Pbgs (Delta-aminolevulinic acid dehydratase) in Drosophila melanogaster [Q9VTV9]

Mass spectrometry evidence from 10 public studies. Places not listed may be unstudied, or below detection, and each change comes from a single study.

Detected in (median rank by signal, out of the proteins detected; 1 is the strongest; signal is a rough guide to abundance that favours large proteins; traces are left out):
• midgut — #1600 of 2400 (1 study)
• S2R+ cells — #2500 of 4200 (1 study)
• head — #2800 of 5300 (3 studies, 2100 to 2900)
• prepupa — #3300 of 6900 (1 study)
• testis — #3900 of 5700 (1 study)

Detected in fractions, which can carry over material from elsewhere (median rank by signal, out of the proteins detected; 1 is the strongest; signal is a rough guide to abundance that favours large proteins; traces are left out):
• L2-4 cells, cytoplasm — #770 of 3300 (1 study)

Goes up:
• P. entomophila infection (6 h) vs uninfected [dissected guts of adult male Drosophila melanogaster]: 1.9x (n=5)
• P. entomophila infection (16 h) vs uninfected [dissected guts of adult male Drosophila melanogaster]: 2x (n=5)
• P. entomophila infection (16 h) vs uninfected [dissected guts of adult female Drosophila melanogaster]: 2.1x (n=5)

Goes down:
• salm knockdown vs wild type [indirect flight muscles of adult Drosophila melanogaster]: 2.6x (n=2)

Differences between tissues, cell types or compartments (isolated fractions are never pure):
• jump muscle vs flight muscle [Drosophila melanogaster]: 2.5x lower (n=2)